Title: Rattus norvegicus Fat1, FAT atypical cadherin 1 [A0A0G2K5L1]

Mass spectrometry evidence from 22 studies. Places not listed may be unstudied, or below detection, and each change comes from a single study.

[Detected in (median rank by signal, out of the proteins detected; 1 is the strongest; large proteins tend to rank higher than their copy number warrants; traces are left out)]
  RCS cells [#300 of 3400 (1 study)]
  INS-1E cells [#560 of 10000 (1 study)]
  bone marrow mesenchymal stromal cells [#560 of 7300 (1 study)]
  cardiac fibroblasts [#490 of 2800 (1 study)]
  kidney [#1100 of 6500 (2 studies, 880 to 1300)]
  astrocytes [#1100 of 3700 (1 study)]
  cardiomyocytes [#1300 of 4000 (3 studies, 850 to 1900)]
  heart primordium [#2300 of 7200 (1 study)]
  primitive heart tube [#2600 of 7100 (1 study)]
  lung [#2800 of 7600 (2 studies, 2700 to 3000)]
  neurointermediate lobe of pituitary [#2800 of 7400 (2 studies, 2600 to 3000)]
  atrial cardiomyocytes [#2300 of 4400 (1 study)]
  cerebellum molecular layer [#2800 of 5100 (1 study)]
  cortical neurons [#2800 of 4700 (1 study)]
  hippocampus [#4100 of 8500 (2 studies, 2700 to 5600)]
  kidney tubules [#3800 of 5900 (1 study)]
  frontal cortex [#4100 of 6700 (1 study)]
  heart [#4500 of 6700 (1 study)]

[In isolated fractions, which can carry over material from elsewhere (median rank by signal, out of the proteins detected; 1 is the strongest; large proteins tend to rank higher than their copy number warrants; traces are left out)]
  INS-1E cells, membranes [#340 of 9300 (1 study)]
  INS-1E cells, nucleus [#460 of 9300 (1 study)]
  L6 myoblasts, membranes [#400 of 6200 (1 study)]
  INS-1E cells, cytoplasm [#1100 of 6800 (1 study)]

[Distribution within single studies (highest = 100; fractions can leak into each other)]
  kidney 100, lung 18, skeletal muscle 15
  fractions of INS-1E cells: nucleus 100, membranes 82, whole 45, cytoplasm 37

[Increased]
  membrane-enriched fraction of rat L6 myoblast cell line differentiated into myotubes | 7-day myotubes vs undifferentiated myoblasts | 1.4× (n=3)
  lung tissue of rats | 6 h after oleic acid vs before treatment | 1.7× (n=3)

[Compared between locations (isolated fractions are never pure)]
  Rattus norvegicus | cardiac fibroblasts vs cardiomyocytes | 9.5× higher (n=3)
  Rattus norvegicus INS-1E cells | cytoplasm vs total lysate | 2.1× lower (n=3)
  Rattus norvegicus INS-1E cells | nucleus vs total lysate | 2.1× higher (n=3)
  Rattus norvegicus | lung vs kidney | 4.6× lower (n=4)
  Rattus norvegicus | leg muscle vs kidney | 6.2× lower (n=4)